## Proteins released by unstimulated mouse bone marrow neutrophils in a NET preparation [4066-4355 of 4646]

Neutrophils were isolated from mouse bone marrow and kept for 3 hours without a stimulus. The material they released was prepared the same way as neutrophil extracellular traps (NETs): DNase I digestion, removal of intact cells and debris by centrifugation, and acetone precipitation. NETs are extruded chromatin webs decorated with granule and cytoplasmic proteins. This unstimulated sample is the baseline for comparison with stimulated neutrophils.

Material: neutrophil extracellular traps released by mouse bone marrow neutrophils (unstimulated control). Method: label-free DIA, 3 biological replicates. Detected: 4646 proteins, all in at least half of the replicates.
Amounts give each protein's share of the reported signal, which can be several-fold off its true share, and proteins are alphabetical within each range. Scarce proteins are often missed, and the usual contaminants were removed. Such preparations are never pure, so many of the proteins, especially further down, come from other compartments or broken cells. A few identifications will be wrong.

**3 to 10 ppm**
- 4930438A08Rik
- Acad10
- Acad9 | usual location: mitochondrion
- Acan | usual location: secreted and extracellular space
- Accs
- Acss1 | usual location: mitochondrion
- Acyp2
- Adam17 | usual location: cell membrane and secreted
- Adar | usual location: cytoplasm and nucleus
- Agap1
- Aldh1a7/Aldh1a1 | usual location: cytoplasm
- Aldh1b1 | usual location: mitochondrion
- Alpl | usual location: cell membrane and extracellular vesicle membrane
- Ank1 | usual location: cytoplasm and cytoskeleton
- Ankrd13d | usual location: cell membrane and late endosome
- Ankrd27 | usual location: early endosome and late endosome
- Aplf | usual location: nucleus and chromosome
- Arf2 | usual location: Golgi
- Arhgef11
- Atg2a | usual location: preautophagosomal structure membrane and lipid droplet
- Atg4a | usual location: cytoplasm
- Atp11c | usual location: cell membrane and endoplasmic reticulum
- Auh | usual location: mitochondrion
- Aven | usual location: endomembrane system
- Axin1 | usual location: cytoplasm and nucleus
- B3GNT2 | usual location: Golgi
- Bcl6 | usual location: nucleus
- Becn1 | usual location: cytoplasm and Golgi
- Bin1 | usual location: nucleus and cytoplasm
- Bloc1s6 | usual location: cytoplasm and membrane
- Bptf
- Brap | usual location: cytoplasm
- Brd1 | usual location: nucleus and chromosome
- Brix1 | usual location: nucleus and nucleolus
- Bud23 | usual location: nucleus and nucleoplasm
- Bysl | usual location: cytoplasm and nucleus
- C1d | usual location: nucleus and cytoplasm
- Ca3 | usual location: cytoplasm
- Cald1
- Cavin2 | usual location: cytoplasm and cytosol
- Ccdc125 | usual location: cytoplasm
- Ccdc186
- Cd2ap | usual location: cytoplasm and cytoskeleton
- Cdc123 | usual location: cytoplasm
- Cdc26 | usual location: nucleus
- Celf1 | usual location: nucleus and cytoplasm
- Cetn2 | usual location: cytoplasm and cytoskeleton
- Chd1 | usual location: nucleus and cytoplasm
- Chd8 | usual location: nucleus
- Clip2 | usual location: cytoplasm and cytoskeleton
- Clptm1 | usual location: membrane
- Cnnm3 | usual location: cell membrane
- Cnot6l | usual location: cytoplasm and nucleus
- Cnp | usual location: membrane and melanosome
- Col2a1 | usual location: secreted and extracellular space
- Col4a1 | usual location: secreted and extracellular space
- Commd5 | usual location: nucleus and cytoplasm
- Cox5b | usual location: mitochondrion
- Cradd | usual location: cytoplasm and nucleus
- Csf1r | usual location: cell membrane
- Csgalnact2 | usual location: Golgi
- Csnk1g2/Csnk1g3 | usual location: cytoplasm and cell cortex
- Cst7 | usual location: secreted
- Ctdspl2
- Cux1 | usual location: nucleus
- Cyc1 | usual location: mitochondrion
- Dcaf6 | usual location: nucleus
- Dennd4a
- Dennd4c | usual location: cytoplasmic vesicle membrane and cell membrane
- Dhrs4 | usual location: peroxisome
- Dhx40
- Dis3l | usual location: cytoplasm
- Dnajc5 | usual location: cytoplasm and cytosol
- Dnmt3a | usual location: nucleus and chromosome
- Dohh
- Dop1a | usual location: Golgi
- Dph5
- Dym | usual location: cytoplasm and Golgi
- E2f4 | usual location: nucleus
- Ebna1bp2 | usual location: nucleus and nucleolus
- Eepd1
- Efr3a | usual location: cell membrane and cytoplasm
- Egfr | usual location: cell membrane and endoplasmic reticulum
- Egln1 | usual location: cytoplasm and nucleus
- Ell | usual location: nucleus and cajal body
- Elp4 | usual location: cytoplasm and nucleus
- Emc1 | usual location: endoplasmic reticulum
- Emc2 | usual location: endoplasmic reticulum
- Ensa | usual location: cytoplasm
- Entpd5 | usual location: endoplasmic reticulum and secreted
- Ep400 | usual location: nucleus
- Fam177a1
- Fam20b | usual location: Golgi
- Fam98c
- Far1 | usual location: peroxisome
- Fbxl8
- Fbxo7 | usual location: cytoplasm and nucleus
- Fbxw17
- Fgl2 | usual location: secreted
- Fig4 | usual location: endosome membrane
- Fto | usual location: nucleus and cytoplasm
- Gabpb2 | usual location: nucleus
- Gbp3 | usual location: cytoplasm and perinuclear region
- Gbp9
- Gemin4
- Gfer | usual location: mitochondrion
- Gm42715
- Gna15
- Golga4 | usual location: cytoplasm and Golgi
- Golga5 | usual location: Golgi
- Gp1ba | usual location: membrane
- Gp5 | usual location: membrane
- Grcc10 | usual location: cytoplasm
- Grwd1 | usual location: nucleus and nucleolus
- Gtf2e1 | usual location: nucleus
- Gtf3c3
- H2bc3 | usual location: nucleus and chromosome
- Hadha | usual location: mitochondrion
- Hal
- Hddc2
- Heca
- Hemk2 | usual location: nucleus
- Herc1
- Herc2 | usual location: cytoplasm and cytoskeleton
- Hgsnat | usual location: lysosome
- Hif1an | usual location: nucleus and cytoplasm
- Hira | usual location: nucleus and pml body
- Hps5 | usual location: cytoplasm and cytosol
- Hspa13 | usual location: microsome and endoplasmic reticulum
- Ica1 | usual location: cytoplasm and cytosol
- Icam1 | usual location: membrane
- Ighm | usual location: secreted and cell membrane
- Il18r1 | usual location: membrane
- Inpp5j | usual location: cytoplasm
- Ipo11 | usual location: cytoplasm and nucleus
- Ipo13 | usual location: cytoplasm and nucleus
- Irf2bp1 | usual location: nucleus
- Itga2 | usual location: membrane
- Kansl2 | usual location: nucleus and mitochondrion
- Kifbp | usual location: cytoplasm and cytoskeleton
- Klf3 | usual location: nucleus
- Lamtor5 | usual location: lysosome and cytoplasm
- Ldlrap1 | usual location: cytoplasm
- Lman2l | usual location: endoplasmic reticulum and Golgi
- Lztfl1 | usual location: cytoplasm
- Madd | usual location: cell membrane and cytoplasm
- Magt1 | usual location: cell membrane and endoplasmic reticulum
- Man1b1 | usual location: endoplasmic reticulum
- Map3k4 | usual location: cytoplasm and perinuclear region
- Map3k7 | usual location: cytoplasm and cell membrane
- Mau2 | usual location: nucleus and nucleoplasm
- Mbd3 | usual location: nucleus and chromosome
- Med14 | usual location: nucleus
- Med18 | usual location: nucleus
- Med6 | usual location: nucleus
- Mgat1 | usual location: Golgi and cytoplasm
- Mgl2
- Mib2 | usual location: cytoplasm and endosome
- Mmrn1 | usual location: secreted
- Morf4l2 | usual location: nucleus
- Mplkip | usual location: nucleus and cytoplasm
- Mta3 | usual location: nucleus and cytoplasm
- Myo1c | usual location: cytoplasm and nucleus
- Naa38 | usual location: cytoplasm and nucleus
- Nadsyn1
- Nagpa | usual location: Golgi
- Nckipsd | usual location: nucleus
- Ndufa13 | usual location: mitochondrion and nucleus
- Ndufv2 | usual location: mitochondrion
- Nin | usual location: cytoplasm and cytoskeleton
- Nmnat3 | usual location: mitochondrion
- Nmt2 | usual location: cytoplasm and membrane
- Nop16 | usual location: nucleus and nucleolus
- Nsdhl | usual location: endoplasmic reticulum and lipid droplet
- Nsmce3 | usual location: cytoplasm and nucleus
- Ntmt1 | usual location: nucleus
- Nup160 | usual location: nucleus and nuclear pore complex
- Osbpl1a | usual location: late endosome
- Pabir1 | usual location: nucleus and cytoplasm
- Pacs2 | usual location: endoplasmic reticulum and mitochondrion
- Pan3 | usual location: cytoplasm and p-body
- Parp14 | usual location: nucleus and cytoplasm
- Pask | usual location: cytoplasm and nucleus
- Pdlim4 | usual location: cytoplasm and cytoskeleton
- Pdzd8 | usual location: endoplasmic reticulum
- Pdzk1 | usual location: membrane and cell membrane
- Pfdn4
- Phf1 | usual location: nucleus and cytoplasm
- Phf10 | usual location: nucleus
- Phf20l1 | usual location: nucleus
- Phospho2
- Pias1 | usual location: nucleus and pml body
- Pigs | usual location: endoplasmic reticulum
- Pik3c2a | usual location: cell membrane and cytoplasmic vesicle
- Pip4p2 | usual location: late endosome membrane and lysosome
- Pknox1 | usual location: nucleus
- Plau | usual location: secreted
- Plscr3 | usual location: mitochondrion and nucleus
- Polb | usual location: nucleus and cytoplasm
- Polr2d | usual location: nucleus
- Ppp4r3b | usual location: cytoplasm and cytoskeleton
- Ppt2 | usual location: lysosome
- Prickle3 | usual location: cytoplasm and cell membrane
- Prkdc | usual location: nucleus and nucleolus
- Ptges2 | usual location: Golgi and nucleus
- Pum3 | usual location: nucleus and nucleolus
- Rab37 | usual location: cytoplasmic vesicle and cell projection
- Rab9a | usual location: cell membrane and endoplasmic reticulum
- Rapgef1
- Rassf3 | usual location: cytoplasm and cytoskeleton
- Rb1cc1 | usual location: nucleus and cytoplasm
- Relch | usual location: recycling endosome and Golgi
- Rfesd
- Rmnd5b | usual location: cytoplasm and cytosol
- Rnf130 | usual location: membrane and cytoplasm
- Rnf149 | usual location: membrane
- Rnf214
- Rpap3
- Rsf1
- Rxrb | usual location: nucleus and cytoplasm
- S100a10
- Sbno2
- Scaper
- Scarb2 | usual location: lysosome
- Selp | usual location: cell membrane
- Septin10 | usual location: cytoplasm and cytoskeleton
- Setd2 | usual location: nucleus and chromosome
- Sgpl1 | usual location: endoplasmic reticulum
- Sin3b | usual location: nucleus
- Slc14a1 | usual location: cell membrane and basolateral cell membrane
- Slc7a6os | usual location: cytoplasm and nucleus
- Slfn2 | usual location: cytoplasm
- Slfn5
- Slmap | usual location: cell membrane and sarcolemma
- Smarcal1 | usual location: nucleus
- Smpd1 | usual location: lysosome and lipid droplet
- Spryd3
- Spty2d1 | usual location: nucleus and nucleolus
- Srpra | usual location: endoplasmic reticulum
- Stx16 | usual location: Golgi
- Suox | usual location: mitochondrion
- Tab2 | usual location: membrane and endosome membrane
- Tacc3 | usual location: cytoplasm and cytoskeleton
- Taf6l | usual location: nucleus
- Tango2 | usual location: cytoplasm and mitochondrion
- Tango6 | usual location: membrane
- Tarbp2 | usual location: cytoplasm and perinuclear region
- Tbpl1 | usual location: cytoplasm and nucleus
- Tesk2 | usual location: nucleus
- Timm44 | usual location: mitochondrion
- Timp3 | usual location: secreted and extracellular space
- Tle5 | usual location: nucleus
- Tmed3 | usual location: endoplasmic reticulum and Golgi
- Tnrc6b | usual location: cytoplasm and p-body
- Top3b
- Traf1 | usual location: cytoplasm
- Traf3 | usual location: cytoplasm and endosome
- Trap1 | usual location: mitochondrion
- Trim56 | usual location: cytoplasm
- Trip4 | usual location: nucleus and cytoplasm
- Ttc27
- Ttc39c
- Ttc9c
- Ubac2 | usual location: endoplasmic reticulum
- Ube3b | usual location: postsynaptic density
- Ubl7
- Ubr3 | usual location: membrane
- Uhrf2 | usual location: nucleus and chromosome
- Uimc1 | usual location: nucleus
- Uros | usual location: cytoplasm and cytosol
- Usb1 | usual location: nucleus
- Ush2A | usual location: cell projection and stereocilium membrane
- Usp10 | usual location: cytoplasm and nucleus
- Usp22 | usual location: nucleus and cytoplasm
- Usp3 | usual location: nucleus and cytoplasm
- Usp38 | usual location: cytoplasm and nucleus
- Vapb | usual location: endoplasmic reticulum
- Vezf1
- Vps13a | usual location: mitochondrion and endoplasmic reticulum
- Vps54 | usual location: Golgi and membrane
- Wdr43 | usual location: nucleus and nucleolus
- Yipf5 | usual location: Golgi and cytoplasmic vesicle
- Zbp1 | usual location: cytoplasm and nucleus
- Zfp384
- Zfp729a
- Zfp871
- Zftraf1 | usual location: cytoplasm and perinuclear region
- Zhx2 | usual location: nucleus
- Znf592 | usual location: nucleus
- Znf740 | usual location: nucleus